**Pitpnm3, Membrane-associated phosphatidylinositol transfer protein 3 in Rattus norvegicus**

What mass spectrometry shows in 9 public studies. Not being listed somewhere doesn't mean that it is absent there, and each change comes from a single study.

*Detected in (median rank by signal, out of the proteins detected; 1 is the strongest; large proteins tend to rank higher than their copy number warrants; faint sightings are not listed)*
* frontal cortex; #2300 of 5800 (2 studies, 2300 to 2400)
* medial amygdala; #2100 of 4500 (1 study)
* medial prefrontal cortex; #2600 of 4500 (1 study)
* cerebellum molecular layer; #2900 of 5100 (1 study)
* brain; #3200 of 6100 (2 studies, 2300 to 4200)
* hippocampus; #4500 of 8500 (2 studies, 3300 to 5600)